**Human aortic valve tissue: severe calcific aortic stenosis versus non-stenotic valves, matrix-focused proteomics**

Human aortic valve tissue from patients with severe calcific aortic stenosis was compared with non-stenotic control valves. The valves were powdered, decalcified with EDTA and digested. Peptides, including semi-tryptic ones that can mark cleavage by proteases in the tissue, were matched against a database restricted to extracellular matrix and matrix-associated proteins.

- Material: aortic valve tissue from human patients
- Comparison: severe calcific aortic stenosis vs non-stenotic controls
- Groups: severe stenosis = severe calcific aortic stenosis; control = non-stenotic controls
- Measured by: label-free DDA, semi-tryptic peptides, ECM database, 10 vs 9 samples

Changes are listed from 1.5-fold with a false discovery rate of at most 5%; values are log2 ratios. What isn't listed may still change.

Of 612 proteins compared, 72 were higher and 60 lower in “severe stenosis” than in “control”.

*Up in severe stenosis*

| gene or accession | name | log2 fold change |
| --- | --- | --- |
| PROZ | Vitamin K-dependent protein Z | +3.6 |
| B4DPQ3 | Vitamin K-dependent protein C | +3.4 |
| PROS1 | Vitamin K-dependent protein S | +3.1 |
| IGKV1D-43/IGKV1-6/IGKV1D-39/… | Immunoglobulin kappa variable 1D-43 | +3.0 |
| F2YQ21 | Osteopontin-D | +2.7 |
| SERPINA10 | Serpin family A member 10 | +2.5 |
| B2R950 | cDNA, FLJ94213, highly similar to Homo sapiens pregnancy-zone protein (PZP), mRNA | +2.2 |
| CHAD | Chondroadherin | +2.1 |
| GAS6 | Growth arrest-specific protein 6 | +2.0 |
| IGKV1D-42 | Probable non-functional immunoglobulin kappa variable 1D-42 | +2.0 |
| AHSG | Alpha-2-HS-glycoprotein | +2.0 |
| F10 | Coagulation factor X | +2.0 |
| THBS2 | Thrombospondin-2 | +1.9 |
| B7Z556 | Alpha-2-HS-glycoprotein | +1.8 |
| IGF2 | Insulin-like growth factor 2 | +1.8 |
| COPA | Coatomer subunit alpha | +1.8 |
| PLTP | Phospholipid transfer protein | +1.7 |
| HABP2 | Factor VII-activating protease | +1.7 |
| THY1 | Thy-1 membrane glycoprotein | +1.7 |
| LECT2 | Leukocyte cell-derived chemotaxin-2 | +1.6 |
| QSOX1 | Sulfhydryl oxidase 1 | +1.6 |
| THBS1 | Thrombospondin-1 | +1.6 |
| MCAM | Cell surface glycoprotein MUC18 | +1.6 |
| CPB2 | Carboxypeptidase B2 | +1.6 |
| GPLD1 | Phosphatidylinositol-glycan-specific phospholipase D | +1.5 |
| IGHV3-7 | Immunoglobulin heavy variable 3-7 | +1.5 |
| B2R9F2 | Corticosteroid-binding globulin | +1.5 |
| F2 | Prothrombin | +1.5 |
| IGHV4-28 | Immunoglobulin heavy variable 4-28 | +1.4 |
| IGFBP5 | Insulin-like growth factor-binding protein 5 | +1.4 |
| A8KA16 | Coiled-coil domain-containing protein 80 | +1.4 |
| CCL18 | C-C motif chemokine 18 | +1.4 |
| P0DOX3 | Immunoglobulin delta heavy chain | +1.4 |
| B2R888 | Monocyte differentiation antigen CD14 | +1.4 |
| MST1 | Hepatocyte growth factor-like protein | +1.3 |
| IGKV4-1 | Immunoglobulin kappa variable 4-1 | +1.2 |
| PLG | Plasminogen | +1.2 |
| IGHV3-35 | Probable non-functional immunoglobulin heavy variable 3-35 | +1.2 |
| SERPIND1 | Heparin cofactor 2 | +1.2 |
| COL12A1 | Collagen alpha-1(XII) chain | +1.2 |
| IGHV3-72 | Immunoglobulin heavy variable 3-72 | +1.2 |
| IGLV1-51/IGLV3-19 | Immunoglobulin lambda variable 1-51 | +1.2 |
| IGLV3-1/IGLV3-10 | Immunoglobulin lambda variable 3-1 | +1.1 |
| PON1 | Serum paraoxonase/arylesterase 1 | +1.1 |
| IGHV4-34 | Immunoglobulin heavy variable 4-34 | +1.1 |
| IGHV1-69/IGHV1-3/IGHV1-46 | Immunoglobulin heavy variable 1-69 | +1.1 |
| HSPD1 | 60 kDa heat shock protein, mitochondrial | +1.1 |
| IGFALS | Insulin-like growth factor-binding protein complex acid labile subunit | +1.0 |
| F9 | Coagulation factor IX | +1.0 |
| LAMB2 | Laminin subunit beta-2 | +1.0 |
| IGFBP7 | Insulin-like growth factor-binding protein 7 | +1.0 |
| C3 | Complement C3 | +1.0 |
| FETUB | Fetuin-B | +0.9 |
| IGHV5-51 | Immunoglobulin heavy variable 5-51 | +0.9 |
| LBP | Lipopolysaccharide-binding protein | +0.9 |
| FERMT3 | Fermitin family homolog 3 | +0.9 |
| LYZ | Lysozyme C | +0.9 |
| IGKV2-40/IGKV2-28 | Immunoglobulin kappa variable 2-40 | +0.9 |
| TTR | Transthyretin | +0.9 |
| CRTAC1 | Cartilage acidic protein 1 | +0.9 |
| VTN | Vitronectin | +0.8 |
| APOA4 | Apolipoprotein A-IV | +0.8 |
| SERPINC1 | Antithrombin-III | +0.8 |
| DDT | D-dopachrome decarboxylase | +0.8 |
| IGHV3-15/IGHV3-21 | Immunoglobulin heavy variable 3-15 | +0.7 |
| A2M | Alpha-2-macroglobulin | +0.7 |
| IGHV3-30 | Immunoglobulin heavy variable 3-30 | +0.7 |
| IGHV3-48/IGHV3-74/IGHV3-7/… | Immunoglobulin heavy variable 3-48 | +0.7 |
| MXRA5 | Matrix-remodeling-associated protein 5 | +0.6 |
| KNG1 | Kininogen 1, isoform CRA_b | +0.6 |
| IGKV1-27/IGKV1D-33/IGKV1D-39/… | Immunoglobulin kappa variable 1-27 | +0.6 |
| C4A/C4B | Complement C4-A | +0.6 |

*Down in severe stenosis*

| gene | name | log2 fold change |
| --- | --- | --- |
| ELANE | Neutrophil elastase | -3.8 |
| PPT1 | Palmitoyl-protein thioesterase 1 | -3.3 |
| GBP1 | Guanylate-binding protein 1 | -2.7 |
| CILP | Cartilage intermediate layer protein 1 | -1.9 |
| ACTC1 | Actin, alpha cardiac muscle 1 | -1.8 |
| ENDOD1 | Endonuclease domain-containing 1 protein | -1.8 |
| LGALS3 | Galectin-3 | -1.7 |
| HTRA3 | Serine protease HTRA3 | -1.6 |
| S100A8 | Protein S100-A8 | -1.6 |
| C1QTNF5 | Complement C1q tumor necrosis factor-related protein 5 | -1.6 |
| ERP44 | Endoplasmic reticulum resident protein 44 | -1.5 |
| HMGN2 | Non-histone chromosomal protein HMG-17 | -1.5 |
| SPTBN2 | Spectrin beta chain, non-erythrocytic 2 | -1.5 |
| F11 | Coagulation factor XI | -1.5 |
| SOD1 | Superoxide dismutase [Cu-Zn] | -1.4 |
| CD9 | Tetraspanin | -1.3 |
| PSMC2 | 26S proteasome regulatory subunit 7 | -1.2 |
| CD63 | Tetraspanin | -1.1 |
| ILF3 | Interleukin enhancer-binding factor 3 | -1.1 |
| H2BC21 | Histone H2B type 2-E | -1.1 |
| TMT1A | Thiol S-methyltransferase TMT1A | -1.1 |
| PDIA6 | Protein disulfide-isomerase A6 | -1.1 |
| HMGB1 | High mobility group protein B1 | -1.1 |
| INA | Alpha-internexin | -1.0 |
| TUBB4B | Tubulin beta-4B chain | -1.0 |
| HMGB2 | High mobility group protein B2 | -1.0 |
| RBMX | RNA-binding motif protein, X chromosome | -1.0 |
| ACTG1 | Actin, cytoplasmic 2 | -1.0 |
| Q8NBH6 | Fibulin-1 | -1.0 |
| H3-3A/H3C15 | Histone H3.3 | -0.9 |
| COL6A3 | Collagen alpha-3(VI) chain | -0.9 |
| COL6A6 | Collagen alpha-6(VI) chain | -0.9 |
| OLFML1 | Olfactomedin-like protein 1 | -0.9 |
| HAPLN1 | Hyaluronan and proteoglycan link protein 1 | -0.9 |
| HIST1H2BE | Histone H2B | -0.9 |
| PFKL | ATP-dependent 6-phosphofructokinase, liver type | -0.9 |
| GLIPR2 | Golgi-associated plant pathogenesis-related protein 1 | -0.9 |
| PTGIS | Prostacyclin synthase | -0.9 |
| HLA-B/HLA-C | HLA class I histocompatibility antigen, B alpha chain | -0.8 |
| ATP4A | Potassium-transporting ATPase alpha chain 1 | -0.8 |
| TXNDC5 | Thioredoxin domain-containing protein 5 | -0.8 |
| ABI3BP | Target of Nesh-SH3 | -0.8 |
| DPYSL3 | Dihydropyrimidinase-related protein 3 | -0.8 |
| COL6A1 | Collagen alpha-1(VI) chain | -0.8 |
| CALU | Calumenin | -0.7 |
| DCN | Decorin | -0.7 |
| PRDX1 | Peroxiredoxin-1 | -0.7 |
| SDCBP | Syntenin-1 | -0.7 |
| H4C1 | Histone H4 | -0.7 |
| FBLN1 | Fibulin-1 | -0.7 |
| PRDX4/PRDX1 | Peroxiredoxin-4 | -0.7 |
| KPNB1 | Importin subunit beta-1 | -0.7 |
| PRELP | Prolargin | -0.7 |
| ANXA1 | Annexin A1 | -0.6 |
| TUBB | Tubulin beta chain | -0.6 |
| HSP90AB1 | Heat shock protein HSP 90-beta | -0.6 |
| ANXA2 | Annexin A2 | -0.6 |
| CLIC1 | Chloride intracellular channel protein 1 | -0.6 |
| S100A4 | Protein S100-A4 | -0.6 |
| B4DDQ2 | Biglycan | -0.6 |

Many of the proteins higher in stenotic valves are vitamin K-dependent, calcium-binding Gla proteins: protein Z, protein C, protein S, GAS6, prothrombin and factor X. Fetuin-A, a mineral-binding plasma protein, is also higher, fitting their affinity for calcified matrix and the infiltration of plasma proteins into diseased leaflets. Cardiac actin is lower in stenotic valves, which may reflect differing amounts of adherent myocardium rather than a change within the valve itself.